M0XWV5 Uncharacterized protein in Hordeum vulgare

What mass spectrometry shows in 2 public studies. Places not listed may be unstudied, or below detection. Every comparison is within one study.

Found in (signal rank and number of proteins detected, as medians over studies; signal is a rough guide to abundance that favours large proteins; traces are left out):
root — #82 of 1900 (1 study)
shoot — #160 of 1800 (1 study)
root tip — #1100 of 3900 (1 study)